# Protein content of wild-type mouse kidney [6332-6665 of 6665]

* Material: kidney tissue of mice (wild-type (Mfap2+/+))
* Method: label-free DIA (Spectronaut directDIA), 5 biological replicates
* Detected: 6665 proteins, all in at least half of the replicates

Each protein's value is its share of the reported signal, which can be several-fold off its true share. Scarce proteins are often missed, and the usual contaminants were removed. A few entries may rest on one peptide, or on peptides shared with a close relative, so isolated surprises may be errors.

| rank | gene name | protein | share (ppm) | detected in |
| --- | --- | --- | --- | --- |
| 6332 | Setd2 | Histone-lysine N-methyltransferase SETD2 | 3.8 | 5/5 |
| 6333 | Stau2 | Double-stranded RNA-binding protein Staufen homolog 2 | 3.8 | 5/5 |
| 6334 | Mthfr | Methylenetetrahydrofolate reductase (NADPH) | 3.8 | 5/5 |
| 6335 | Tap2 | Antigen peptide transporter 2 | 3.8 | 5/5 |
| 6336 | Uvrag | UV radiation resistance-associated protein | 3.8 | 5/5 |
| 6337 | Cdh9/Cdh10/Cdh6 | Cadherin-9 | 3.8 | 5/5 |
| 6338 | Pde1c | Dual specificity calcium/calmodulin-dependent 3',5'-cyclic nucleotide phosphodiesterase 1C | 3.8 | 5/5 |
| 6339 | Suz12 | Polycomb protein Suz12 | 3.8 | 5/5 |
| 6340 | Borcs7 | BLOC-1-related complex subunit 7 | 3.8 | 5/5 |
| 6341 | Kcmf1 | E3 ubiquitin-protein ligase KCMF1 | 3.8 | 4/5 |
| 6342 | Alg8 | Dolichyl pyrophosphate Glc1Man9GlcNAc2 alpha-1,3-glucosyltransferase | 3.8 | 5/5 |
| 6343 | Arhgap31 | Rho GTPase-activating protein 31 | 3.8 | 5/5 |
| 6344 | F5 | Coagulation factor V | 3.8 | 5/5 |
| 6345 | Epc1 | Enhancer of polycomb homolog 1 | 3.8 | 5/5 |
| 6346 | Slc2a3 | Solute carrier family 2, facilitated glucose transporter member 3 | 3.8 | 5/5 |
| 6347 | Gtpbp8 | GTP-binding protein 8 | 3.7 | 5/5 |
| 6348 | Slc7a1 | High affinity cationic amino acid transporter 1 | 3.7 | 5/5 |
| 6349 | Npr2 | Atrial natriuretic peptide receptor 2 | 3.7 | 5/5 |
| 6350 | Anxa8 | Annexin A8 | 3.7 | 5/5 |
| 6351 | Wdr75 | WD repeat-containing protein 75 | 3.7 | 5/5 |
| 6352 | Rps6kb1 | Ribosomal protein S6 kinase beta-1 | 3.7 | 5/5 |
| 6353 | S100a14 | Protein S100-A14 | 3.7 | 5/5 |
| 6354 | Atg2a | Autophagy-related protein 2 homolog A | 3.7 | 5/5 |
| 6355 | Nme6 | Nucleoside diphosphate kinase 6 | 3.7 | 5/5 |
| 6356 | Mettl14 | N(6)-adenosine-methyltransferase non-catalytic subunit METTL14 | 3.7 | 4/5 |
| 6357 | Rbl2 | Retinoblastoma-like protein 2 | 3.7 | 5/5 |
| 6358 | Mpg | DNA-3-methyladenine glycosylase | 3.6 | 5/5 |
| 6359 | Mapk13 | Mitogen-activated protein kinase 13 | 3.6 | 5/5 |
| 6360 | Tdrd5 | Tudor domain-containing protein 5 | 3.6 | 5/5 |
| 6361 | Plekhg5 | Pleckstrin homology domain-containing family G member 5 | 3.6 | 5/5 |
| 6362 | Grn | Progranulin | 3.6 | 5/5 |
| 6363 | Bcl10 | B-cell lymphoma/leukemia 10 | 3.6 | 4/5 |
| 6364 | Abcg3 | ATP-binding cassette sub-family G member 3 | 3.6 | 5/5 |
| 6365 | Nsa2 | Ribosome biogenesis protein NSA2 homolog | 3.6 | 5/5 |
| 6366 | Mlkl | Mixed lineage kinase domain-like protein | 3.6 | 4/5 |
| 6367 | Zgpat | Zinc finger CCCH-type with G patch domain-containing protein | 3.6 | 5/5 |
| 6368 | Slc1a7 | Excitatory amino acid transporter 5 | 3.6 | 4/5 |
| 6369 | Snn | Stannin | 3.6 | 5/5 |
| 6370 | Pja2 | E3 ubiquitin-protein ligase Praja-2 | 3.6 | 5/5 |
| 6371 | Fam117b | Protein FAM117B | 3.6 | 5/5 |
| 6372 | Eif4e2 | Eukaryotic translation initiation factor 4E type 2 | 3.6 | 5/5 |
| 6373 | Gimap8 | GTPase IMAP family member 8 | 3.5 | 5/5 |
| 6374 | Fam83g | Protein FAM83G | 3.5 | 5/5 |
| 6375 | Ankrd49 | Ankyrin repeat domain-containing protein 49 | 3.5 | 5/5 |
| 6376 | Adgre5 | Adhesion G protein-coupled receptor E5 | 3.5 | 5/5 |
| 6377 | Rxra | Retinoic acid receptor RXR-alpha | 3.5 | 5/5 |
| 6378 | Fam185a | Protein FAM185A | 3.5 | 5/5 |
| 6379 | Nr2c1 | Nuclear receptor subfamily 2 group C member 1 | 3.5 | 5/5 |
| 6380 | Myo1f | Unconventional myosin-If | 3.5 | 3/5 |
| 6381 | Lsr | Lipolysis-stimulated lipoprotein receptor | 3.5 | 5/5 |
| 6382 | Tmod1 | Tropomodulin-1 | 3.5 | 5/5 |
| 6383 | Uck2 | Uridine-cytidine kinase 2 | 3.5 | 5/5 |
| 6384 | Manbal | Protein MANBAL | 3.5 | 5/5 |
| 6385 | Pitpnm1 | Membrane-associated phosphatidylinositol transfer protein 1 | 3.5 | 5/5 |
| 6386 | Ckm | Creatine kinase M-type | 3.5 | 4/5 |
| 6387 | Aig1 | Androgen-induced gene 1 protein | 3.5 | 4/5 |
| 6388 | Alkbh3 | Alpha-ketoglutarate-dependent dioxygenase alkB homolog 3 | 3.5 | 5/5 |
| 6389 | C1qa | Complement C1q subcomponent subunit A | 3.5 | 5/5 |
| 6390 | Tarbp2 | RISC-loading complex subunit TARBP2 | 3.4 | 5/5 |
| 6391 | Ifit2 | Interferon-induced protein with tetratricopeptide repeats 2 | 3.4 | 5/5 |
| 6392 | Ccnh | Cyclin-H | 3.4 | 5/5 |
| 6393 | Wdtc1 | WD and tetratricopeptide repeats protein 1 | 3.4 | 5/5 |
| 6394 | Rnf2 | E3 ubiquitin-protein ligase RING2 | 3.4 | 5/5 |
| 6395 | Slc25a32 | Solute carrier family 25 member 32 | 3.4 | 5/5 |
| 6396 | Zhx2 | Zinc fingers and homeoboxes protein 2 | 3.4 | 4/5 |
| 6397 | Efemp1 | EGF-containing fibulin-like extracellular matrix protein 1 | 3.4 | 5/5 |
| 6398 | Fam3d/Fam3a | Protein FAM3D | 3.4 | 3/5 |
| 6399 | Tyms | Thymidylate synthase | 3.4 | 5/5 |
| 6400 | Tdrkh | Tudor and KH domain-containing protein | 3.4 | 5/5 |
| 6401 | Tmem201 | Transmembrane protein 201 | 3.4 | 5/5 |
| 6402 | Prtn3 | Myeloblastin | 3.4 | 5/5 |
| 6403 | Chmp7 | Charged multivesicular body protein 7 | 3.3 | 5/5 |
| 6404 | Jam3 | Junctional adhesion molecule C | 3.3 | 5/5 |
| 6405 | Vat1l | Synaptic vesicle membrane protein VAT-1 homolog-like | 3.3 | 5/5 |
| 6406 | Reg1 | Lithostathine-1 | 3.3 | 5/5 |
| 6407 | Lrrc28 | Leucine-rich repeat-containing protein 28 | 3.3 | 5/5 |
| 6408 | Crisp1 | Cysteine-rich secretory protein 1 | 3.3 | 3/5 |
| 6409 | Rbis | Ribosomal biogenesis factor | 3.3 | 5/5 |
| 6410 | Kansl3 | KAT8 regulatory NSL complex subunit 3 | 3.3 | 5/5 |
| 6411 | Ccdc137 | Coiled-coil domain-containing protein 137 | 3.3 | 5/5 |
| 6412 | Tuft1 | Tuftelin | 3.3 | 5/5 |
| 6413 | Ubap1 | Ubiquitin-associated protein 1 | 3.3 | 5/5 |
| 6414 | Gpatch11 | G patch domain-containing protein 11 | 3.2 | 5/5 |
| 6415 | Tmed8 | Protein TMED8 | 3.2 | 4/5 |
| 6416 | Tle5 | TLE family member 5 | 3.2 | 5/5 |
| 6417 | Tbc1d20 | TBC1 domain family member 20 | 3.2 | 5/5 |
| 6418 | Kcnk1 | Potassium channel subfamily K member 1 | 3.2 | 3/5 |
| 6419 | Negr1 | Neuronal growth regulator 1 | 3.2 | 4/5 |
| 6420 | Mtmr11 | Myotubularin-related protein 11 | 3.2 | 5/5 |
| 6421 | Syne3 | Nesprin-3 | 3.2 | 5/5 |
| 6422 | Ints12 | Integrator complex subunit 12 | 3.2 | 5/5 |
| 6423 | Lrp4 | Low-density lipoprotein receptor-related protein 4 | 3.2 | 5/5 |
| 6424 | S100b | Protein S100-B | 3.2 | 5/5 |
| 6425 | Ddx54 | ATP-dependent RNA helicase DDX54 | 3.2 | 5/5 |
| 6426 | Itprip | Inositol 1,4,5-trisphosphate receptor-interacting protein | 3.1 | 4/5 |
| 6427 | Ceacam2 | Cell adhesion molecule CEACAM2 | 3.1 | 5/5 |
| 6428 | Ppan | Suppressor of SWI4 1 homolog | 3.1 | 5/5 |
| 6429 | Lyst | Lysosomal-trafficking regulator | 3.1 | 5/5 |
| 6430 | Ncbp3 | Nuclear cap-binding protein subunit 3 | 3.1 | 4/5 |
| 6431 | Polr2j | DNA-directed RNA polymerase II subunit RPB11 | 3.1 | 5/5 |
| 6432 | Sfrp1 | Secreted frizzled-related protein 1 | 3.1 | 5/5 |
| 6433 | Pomt1 | Protein O-mannosyl-transferase 1 | 3.1 | 5/5 |
| 6434 | Paqr9 | Membrane progesterone receptor epsilon | 3.1 | 5/5 |
| 6435 | Ksr1 | Kinase suppressor of Ras 1 | 3.1 | 5/5 |
| 6436 | Fen1 | Flap endonuclease 1 | 3.1 | 5/5 |
| 6437 | Arap2 | Arf-GAP with Rho-GAP domain, ANK repeat and PH domain-containing protein 2 | 3.1 | 4/5 |
| 6438 | Arrdc1 | Arrestin domain-containing protein 1 | 3 | 5/5 |
| 6439 | Wdr89 | WD repeat-containing protein 89 | 3 | 5/5 |
| 6440 | Trim26 | Tripartite motif-containing protein 26 | 3 | 5/5 |
| 6441 | Apobr | Apolipoprotein B receptor | 3 | 5/5 |
| 6442 | Tpbg | Trophoblast glycoprotein | 3 | 5/5 |
| 6443 | Zfpl1 | Zinc finger protein-like 1 | 3 | 5/5 |
| 6444 | Pop7 | Ribonuclease P protein subunit p20 | 3 | 5/5 |
| 6445 | Ap1g2 | AP-1 complex subunit gamma-like 2 | 3 | 5/5 |
| 6446 | Fbxo21 | F-box only protein 21 | 3 | 3/5 |
| 6447 | Ogg1 | N-glycosylase/DNA lyase | 3 | 5/5 |
| 6448 | Morc2a | ATPase MORC2A | 3 | 5/5 |
| 6449 | Gpcpd1 | Glycerophosphocholine phosphodiesterase GPCPD1 | 3 | 5/5 |
| 6450 | Gpx7 | Glutathione peroxidase 7 | 3 | 5/5 |
| 6451 | Flywch1 | FLYWCH-type zinc finger-containing protein 1 | 3 | 5/5 |
| 6452 | Rreb1 | Ras-responsive element-binding protein 1 | 3 | 5/5 |
| 6453 | Timm17a | Mitochondrial import inner membrane translocase subunit Tim17-A | 3 | 5/5 |
| 6454 | Lztr1 | Leucine-zipper-like transcriptional regulator 1 | 2.9 | 5/5 |
| 6455 | Spn | Leukosialin | 2.9 | 5/5 |
| 6456 | Siglec12 | Sialic acid-binding Ig-like lectin 12 | 2.9 | 5/5 |
| 6457 | Nedd1 | Protein NEDD1 | 2.9 | 5/5 |
| 6458 | Brat1 | Integrator complex assembly factor BRAT1 | 2.9 | 5/5 |
| 6459 | Sdhaf3 | Succinate dehydrogenase assembly factor 3, mitochondrial | 2.9 | 3/5 |
| 6460 | Gcfc2 | Intron Large complex component GCFC2 | 2.9 | 5/5 |
| 6461 | Plpp6 | Polyisoprenoid diphosphate/phosphate phosphohydrolase PLPP6 | 2.9 | 5/5 |
| 6462 | Ifngr1 | Interferon gamma receptor 1 | 2.9 | 5/5 |
| 6463 | Armc9 | LisH domain-containing protein ARMC9 | 2.9 | 5/5 |
| 6464 | Epg5 | Ectopic P granules protein 5 homolog | 2.9 | 5/5 |
| 6465 | Eogt | EGF domain-specific O-linked N-acetylglucosamine transferase | 2.9 | 5/5 |
| 6466 | Phlda3 | Pleckstrin homology-like domain family A member 3 | 2.9 | 5/5 |
| 6467 | Gxylt1 | Glucoside xylosyltransferase 1 | 2.9 | 5/5 |
| 6468 | Pik3ap1 | Phosphoinositide 3-kinase adapter protein 1 | 2.9 | 3/5 |
| 6469 | Lepr | Leptin receptor | 2.8 | 5/5 |
| 6470 | Ext1 | Exostosin-1 | 2.8 | 5/5 |
| 6471 | Trp53i11 | Tumor protein p53-inducible protein 11 | 2.8 | 5/5 |
| 6472 | Fastkd5 | FAST kinase domain-containing protein 5, mitochondrial | 2.8 | 5/5 |
| 6473 | Gpr89 | Golgi pH regulator | 2.8 | 5/5 |
| 6474 | Arl2bp | ADP-ribosylation factor-like protein 2-binding protein | 2.8 | 5/5 |
| 6475 | Aire | Autoimmune regulator | 2.8 | 5/5 |
| 6476 | Arhgap45 | Rho GTPase-activating protein 45 | 2.8 | 5/5 |
| 6477 | Tpgs1 | Tubulin polyglutamylase complex subunit 1 | 2.8 | 5/5 |
| 6478 | Il33 | Interleukin-33 | 2.8 | 5/5 |
| 6479 | Spin1 | Spindlin-1 | 2.7 | 5/5 |
| 6480 | Nsmaf | Protein FAN | 2.7 | 5/5 |
| 6481 | Shfl | Shiftless antiviral inhibitor of ribosomal frameshifting protein homolog | 2.7 | 5/5 |
| 6482 | Rbm7 | RNA-binding protein 7 | 2.7 | 5/5 |
| 6483 | Thrsp | Thyroid hormone-inducible hepatic protein | 2.7 | 4/5 |
| 6484 | Rbm19 | Probable RNA-binding protein 19 | 2.7 | 5/5 |
| 6485 | Ddx47 | Probable ATP-dependent RNA helicase DDX47 | 2.7 | 5/5 |
| 6486 | Dnajc22 | DnaJ homolog subfamily C member 22 | 2.7 | 4/5 |
| 6487 | Ston2 | Stonin-2 | 2.7 | 4/5 |
| 6488 | Dcun1d4 | DCN1-like protein 4 | 2.7 | 5/5 |
| 6489 | Naa40 | N-alpha-acetyltransferase 40 | 2.7 | 5/5 |
| 6490 | Alg6 | Dolichyl pyrophosphate Man9GlcNAc2 alpha-1,3-glucosyltransferase | 2.6 | 5/5 |
| 6491 | Ehbp1 | EH domain-binding protein 1 | 2.6 | 5/5 |
| 6492 | Trim41 | E3 ubiquitin-protein ligase TRIM41 | 2.6 | 5/5 |
| 6493 | Snx13 | Sorting nexin-13 | 2.6 | 5/5 |
| 6494 | Polr1g | DNA-directed RNA polymerase I subunit RPA34 | 2.6 | 5/5 |
| 6495 | F11 | Coagulation factor XI | 2.6 | 3/5 |
| 6496 | Smarcd3 | SWI/SNF-related matrix-associated actin-dependent regulator of chromatin subfamily D member 3 | 2.6 | 4/5 |
| 6497 | Mrm1 | rRNA methyltransferase 1, mitochondrial | 2.6 | 5/5 |
| 6498 | Alox5 | Polyunsaturated fatty acid 5-lipoxygenase | 2.6 | 3/5 |
| 6499 | Amotl2 | Angiomotin-like protein 2 | 2.6 | 5/5 |
| 6500 | Sos2 | Son of sevenless homolog 2 | 2.6 | 5/5 |
| 6501 | Phka1 | Phosphorylase b kinase regulatory subunit alpha, skeletal muscle isoform | 2.6 | 4/5 |
| 6502 | Dis3l | DIS3-like exonuclease 1 | 2.6 | 5/5 |
| 6503 | Gtf2h3 | General transcription factor IIH subunit 3 | 2.6 | 5/5 |
| 6504 | Tlr3 | Toll-like receptor 3 | 2.6 | 5/5 |
| 6505 | Plscr1 | Phospholipid scramblase 1 | 2.5 | 3/5 |
| 6506 | Adgrf5 | Adhesion G protein-coupled receptor F5 | 2.5 | 3/5 |
| 6507 | Klf12/Klf3 | Krueppel-like factor 12 | 2.5 | 5/5 |
| 6508 | Inpp5d | Phosphatidylinositol 3,4,5-trisphosphate 5-phosphatase 1 | 2.5 | 5/5 |
| 6509 | Nfrkb | Nuclear factor related to kappa-B-binding protein | 2.5 | 5/5 |
| 6510 | Ccser1 | Serine-rich coiled-coil domain-containing protein 1 | 2.5 | 3/5 |
| 6511 | Piezo2 | Piezo-type mechanosensitive ion channel component 2 | 2.5 | 5/5 |
| 6512 | Nek6 | Serine/threonine-protein kinase Nek6 | 2.5 | 5/5 |
| 6513 | Scaf8 | SR-related and CTD-associated factor 8 | 2.5 | 5/5 |
| 6514 | Trpm7 | Transient receptor potential cation channel subfamily M member 7 | 2.5 | 5/5 |
| 6515 | Scai | Protein SCAI | 2.5 | 5/5 |
| 6516 | Ube2g2 | Ubiquitin-conjugating enzyme E2 G2 | 2.4 | 3/5 |
| 6517 | Kdm5c | Lysine-specific demethylase 5C | 2.4 | 4/5 |
| 6518 | Plat | Tissue-type plasminogen activator | 2.4 | 5/5 |
| 6519 | Bmal1 | Basic helix-loop-helix ARNT-like protein 1 | 2.4 | 5/5 |
| 6520 | Trim24 | Transcription intermediary factor 1-alpha | 2.4 | 3/5 |
| 6521 | Ddx52 | Probable ATP-dependent RNA helicase DDX52 | 2.4 | 5/5 |
| 6522 | Fiz1 | Flt3-interacting zinc finger protein 1 | 2.3 | 5/5 |
| 6523 | Brd2 | Bromodomain-containing protein 2 | 2.3 | 5/5 |
| 6524 | Tmc4 | Voltage-gated chloride channel TMC4 | 2.3 | 5/5 |
| 6525 | Dhx40 | Probable ATP-dependent RNA helicase DHX40 | 2.3 | 5/5 |
| 6526 | Khdrbs3 | KH domain-containing, RNA-binding, signal transduction-associated protein 3 | 2.3 | 5/5 |
| 6527 | Suds3 | Sin3 histone deacetylase corepressor complex component SDS3 | 2.3 | 5/5 |
| 6528 | Trpm4 | Transient receptor potential cation channel subfamily M member 4 | 2.3 | 5/5 |
| 6529 | Ercc5 | DNA excision repair protein ERCC-5 | 2.3 | 5/5 |
| 6530 | Ropn1l | Ropporin-1-like protein | 2.2 | 5/5 |
| 6531 | Exd2 | Exonuclease 3'-5' domain-containing protein 2 | 2.2 | 5/5 |
| 6532 | Lrrk1 | Leucine-rich repeat serine/threonine-protein kinase 1 | 2.2 | 5/5 |
| 6533 | Asns | Asparagine synthetase [glutamine-hydrolyzing] | 2.2 | 4/5 |
| 6534 | Cobl | Protein cordon-bleu | 2.2 | 4/5 |
| 6535 | Creld1 | Protein disulfide isomerase Creld1 | 2.2 | 5/5 |
| 6536 | Sparcl1 | SPARC-like protein 1 | 2.2 | 5/5 |
| 6537 | Tiam2 | Rho guanine nucleotide exchange factor TIAM2 | 2.1 | 4/5 |
| 6538 | Hdac3 | Histone deacetylase 3 | 2.1 | 5/5 |
| 6539 | Slc16a6 | Monocarboxylate transporter 7 | 2.1 | 4/5 |
| 6540 | Adat2 | tRNA-specific adenosine deaminase 2 | 2.1 | 3/5 |
| 6541 | Xpc | DNA repair protein complementing XP-C cells homolog | 2.1 | 5/5 |
| 6542 | Tubgcp5 | Gamma-tubulin complex component 5 | 2.1 | 5/5 |
| 6543 | Cstf2t | Cleavage stimulation factor subunit 2 tau variant | 2.1 | 5/5 |
| 6544 | Elk4 | ETS domain-containing protein Elk-4 | 2.1 | 3/5 |
| 6545 | Pex12 | Peroxisome assembly protein 12 | 2.1 | 5/5 |
| 6546 | Csnk1g2 | Casein kinase I isoform gamma-2 | 2.1 | 3/5 |
| 6547 | Eif1a | Eukaryotic translation initiation factor 1A | 2.1 | 3/5 |
| 6548 | Lzts2 | Leucine zipper putative tumor suppressor 2 | 2.1 | 5/5 |
| 6549 | Rbms3 | RNA-binding motif, single-stranded-interacting protein 3 | 2.1 | 4/5 |
| 6550 | Zkscan1 | Zinc finger protein with KRAB and SCAN domains 1 | 2.1 | 5/5 |
| 6551 | Itga2b | Integrin alpha-IIb | 2 | 4/5 |
| 6552 | Rbm45 | RNA-binding protein 45 | 2 | 5/5 |
| 6553 | Mcts2 | Malignant T-cell-amplified sequence 2 | 2 | 5/5 |
| 6554 | Sostdc1 | Sclerostin domain-containing protein 1 | 2 | 5/5 |
| 6555 | Tmem120b | Transmembrane protein 120B | 2 | 3/5 |
| 6556 | Skap2 | Src kinase-associated phosphoprotein 2 | 2 | 3/5 |
| 6557 | Dtnbp1 | Dysbindin | 2 | 5/5 |
| 6558 | Dtna | Dystrobrevin alpha | 2 | 5/5 |
| 6559 | Dop1a | Protein DOP1A | 2 | 5/5 |
| 6560 | Atg4c | Cysteine protease ATG4C | 2 | 5/5 |
| 6561 | Sult1b1 | Sulfotransferase 1B1 | 2 | 5/5 |
| 6562 | Ptprb | Receptor-type tyrosine-protein phosphatase beta | 1.9 | 5/5 |
| 6563 | Polg | DNA polymerase subunit gamma-1 | 1.9 | 5/5 |
| 6564 | Arhgap12 | Rho GTPase-activating protein 12 | 1.9 | 5/5 |
| 6565 | Sipa1l2 | Signal-induced proliferation-associated 1-like protein 2 | 1.9 | 5/5 |
| 6566 | Nsrp1 | Nuclear speckle splicing regulatory protein 1 | 1.9 | 5/5 |
| 6567 | Med22 | Mediator of RNA polymerase II transcription subunit 22 | 1.9 | 5/5 |
| 6568 | Mt1 | Metallothionein-1 | 1.9 | 5/5 |
| 6569 | Rgmb | Repulsive guidance molecule B | 1.9 | 5/5 |
| 6570 | Casc3 | Protein CASC3 | 1.9 | 5/5 |
| 6571 | Nckap1l | Nck-associated protein 1-like | 1.9 | 5/5 |
| 6572 | Cela1 | Chymotrypsin-like elastase family member 1 | 1.8 | 4/5 |
| 6573 | Vps13b | Intermembrane lipid transfer protein VPS13B | 1.8 | 5/5 |
| 6574 | Tmem129 | E3 ubiquitin-protein ligase TM129 | 1.8 | 4/5 |
| 6575 | Slc2a13 | Proton myo-inositol cotransporter | 1.8 | 3/5 |
| 6576 | Hemk1 | MTRF1L release factor glutamine methyltransferase | 1.8 | 5/5 |
| 6577 | Sirpa | Tyrosine-protein phosphatase non-receptor type substrate 1 | 1.8 | 5/5 |
| 6578 | Ccdc102a | Coiled-coil domain-containing protein 102A | 1.8 | 3/5 |
| 6579 | Mfap4 | Microfibril-associated glycoprotein 4 | 1.8 | 5/5 |
| 6580 | Wasf3 | Actin-binding protein WASF3 | 1.8 | 5/5 |
| 6581 | Rab2b | Ras-related protein Rab-2B | 1.8 | 5/5 |
| 6582 | Minpp1 | Multiple inositol polyphosphate phosphatase 1 | 1.8 | 4/5 |
| 6583 | Med8 | Mediator of RNA polymerase II transcription subunit 8 | 1.8 | 4/5 |
| 6584 | Wipf2 | WAS/WASL-interacting protein family member 2 | 1.8 | 4/5 |
| 6585 | Nsd3 | Histone-lysine N-methyltransferase NSD3 | 1.8 | 4/5 |
| 6586 | Slc35b3 | Adenosine 3'-phospho 5'-phosphosulfate transporter 2 | 1.8 | 5/5 |
| 6587 | Cnst | Consortin | 1.7 | 3/5 |
| 6588 | Ulk3 | Serine/threonine-protein kinase ULK3 | 1.7 | 4/5 |
| 6589 | Rfxap | Regulatory factor X-associated protein | 1.7 | 5/5 |
| 6590 | Reck | Reversion-inducing cysteine-rich protein with Kazal motifs | 1.7 | 3/5 |
| 6591 | Igsf3 | Immunoglobulin superfamily member 3 | 1.7 | 4/5 |
| 6592 | Mast4 | Microtubule-associated serine/threonine-protein kinase 4 | 1.7 | 4/5 |
| 6593 | Mmp9 | Matrix metalloproteinase-9 | 1.7 | 3/5 |
| 6594 | Arglu1 | Arginine and glutamate-rich protein 1 | 1.7 | 3/5 |
| 6595 | Dgkg | Diacylglycerol kinase gamma | 1.6 | 5/5 |
| 6596 | Exosc1 | Exosome complex component CSL4 | 1.6 | 5/5 |
| 6597 | Ccdc85c | Coiled-coil domain-containing protein 85C | 1.6 | 5/5 |
| 6598 | Fhod3 | FH1/FH2 domain-containing protein 3 | 1.6 | 5/5 |
| 6599 | Sh3rf1 | E3 ubiquitin-protein ligase SH3RF1 | 1.6 | 5/5 |
| 6600 | Znf22 | Zinc finger protein 22 | 1.5 | 5/5 |
| 6601 | Tmprss2 | Transmembrane protease serine 2 | 1.5 | 5/5 |
| 6602 | Ltbr | Tumor necrosis factor receptor superfamily member 3 | 1.5 | 3/5 |
| 6603 | Ttc5 | Tetratricopeptide repeat protein 5 | 1.5 | 5/5 |
| 6604 | Q8K207 | Uncharacterized protein C1orf21 homolog | 1.5 | 5/5 |
| 6605 | Rasa3 | Ras GTPase-activating protein 3 | 1.4 | 3/5 |
| 6606 | Cln3 | Battenin | 1.4 | 4/5 |
| 6607 | Trrap | Transformation/transcription domain-associated protein | 1.4 | 4/5 |
| 6608 | Lamc2 | Laminin subunit gamma-2 | 1.4 | 5/5 |
| 6609 | Itgal | Integrin alpha-L | 1.4 | 4/5 |
| 6610 | Q3UE31 | Uncharacterized protein KIAA0930 homolog | 1.4 | 3/5 |
| 6611 | Tmem260 | Protein O-mannosyl-transferase TMEM260 | 1.4 | 4/5 |
| 6612 | Trpv2 | Transient receptor potential cation channel subfamily V member 2 | 1.3 | 5/5 |
| 6613 | Tmem117 | Transmembrane protein 117 | 1.3 | 5/5 |
| 6614 | Cant1 | Soluble calcium-activated nucleotidase 1 | 1.3 | 5/5 |
| 6615 | Bin2 | Bridging integrator 2 | 1.3 | 4/5 |
| 6616 | Polr3e | DNA-directed RNA polymerase III subunit RPC5 | 1.3 | 5/5 |
| 6617 | Mrc2 | C-type mannose receptor 2 | 1.2 | 5/5 |
| 6618 | Nek4 | Serine/threonine-protein kinase Nek4 | 1.2 | 5/5 |
| 6619 | Kctd13 | BTB/POZ domain-containing adapter for CUL3-mediated RhoA degradation protein 1 | 1.2 | 5/5 |
| 6620 | Cdk17 | Cyclin-dependent kinase 17 | 1.2 | 3/5 |
| 6621 | Mapkap1 | Target of rapamycin complex 2 subunit MAPKAP1 | 1.2 | 4/5 |
| 6622 | Acvr2a | Activin receptor type-2A | 1.2 | 4/5 |
| 6623 | Prkce | Protein kinase C epsilon type | 1.1 | 3/5 |
| 6624 | Emcn | Endomucin | 1.1 | 5/5 |
| 6625 | Tsen2 | tRNA-splicing endonuclease subunit Sen2 | 1.1 | 5/5 |
| 6626 | Fam83f | Protein FAM83F | 1.1 | 3/5 |
| 6627 | Zfp2 | Zinc finger protein ZFP2 | 1.1 | 5/5 |
| 6628 | Atf7ip | Activating transcription factor 7-interacting protein 1 | 1.1 | 5/5 |
| 6629 | Enkur | Enkurin | 1.1 | 5/5 |
| 6630 | Rbmx2 | RNA-binding motif protein, X-linked 2 | 1.1 | 4/5 |
| 6631 | Tspan2 | Tetraspanin-2 | 1 | 3/5 |
| 6632 | Tcof1 | Treacle protein | 1 | 3/5 |
| 6633 | Cfp | Properdin | 1 | 5/5 |
| 6634 | Magi3 | Membrane-associated guanylate kinase, WW and PDZ domain-containing protein 3 | 1 | 3/5 |
| 6635 | Ccdc14 | Coiled-coil domain-containing protein 14 | 0.99 | 4/5 |
| 6636 | Tcaf1 | TRPM8 channel-associated factor 1 | 0.96 | 5/5 |
| 6637 | Rb1cc1 | RB1-inducible coiled-coil protein 1 | 0.95 | 5/5 |
| 6638 | Zfp62 | Zinc finger protein 62 | 0.91 | 5/5 |
| 6639 | Tnnt1/Tnnt3 | Troponin T, slow skeletal muscle | 0.91 | 4/5 |
| 6640 | Rchy1 | RING finger and CHY zinc finger domain-containing protein 1 | 0.89 | 3/5 |
| 6641 | Eif4ebp1 | Eukaryotic translation initiation factor 4E-binding protein 1 | 0.88 | 3/5 |
| 6642 | Lrsam1 | E3 ubiquitin-protein ligase LRSAM1 | 0.87 | 5/5 |
| 6643 | Znf12 | Zinc finger protein 12 | 0.83 | 3/5 |
| 6644 | Cep85 | Centrosomal protein of 85 kDa | 0.83 | 5/5 |
| 6645 | Znf431 | Zinc finger protein 431 | 0.8 | 5/5 |
| 6646 | Mt3 | Metallothionein-3 | 0.76 | 4/5 |
| 6647 | Tasor | Protein TASOR | 0.76 | 5/5 |
| 6648 | Gap43 | Neuromodulin | 0.73 | 3/5 |
| 6649 | Fer | Tyrosine-protein kinase Fer | 0.71 | 4/5 |
| 6650 | Dnajc21 | DnaJ homolog subfamily C member 21 | 0.69 | 3/5 |
| 6651 | Mef2d | Myocyte-specific enhancer factor 2D | 0.68 | 3/5 |
| 6652 | Pdcd2l | Programmed cell death protein 2-like | 0.67 | 4/5 |
| 6653 | Ccn1 | CCN family member 1 | 0.66 | 3/5 |
| 6654 | Hps5 | BLOC-2 complex member HPS5 | 0.64 | 3/5 |
| 6655 | Brd3 | Bromodomain-containing protein 3 | 0.64 | 3/5 |
| 6656 | Dhx57 | Putative ATP-dependent RNA helicase DHX57 | 0.6 | 5/5 |
| 6657 | Irak2 | Interleukin-1 receptor-associated kinase-like 2 | 0.59 | 3/5 |
| 6658 | Smoc2 | SPARC-related modular calcium-binding protein 2 | 0.56 | 3/5 |
| 6659 | Higd2a | HIG1 domain family member 2A | 0.55 | 3/5 |
| 6660 | Polr2l | DNA-directed RNA polymerases I, II, and III subunit RPABC5 | 0.51 | 4/5 |
| 6661 | Retnlg | Resistin-like gamma | 0.45 | 3/5 |
| 6662 | Lama2 | Laminin subunit alpha-2 | 0.37 | 3/5 |
| 6663 | Znf24 | Zinc finger protein 24 | 0.37 | 3/5 |
| 6664 | Crmp1 | Dihydropyrimidinase-related protein 1 | 0.34 | 3/5 |
| 6665 | Cep135 | Centrosomal protein of 135 kDa | 0.26 | 3/5 |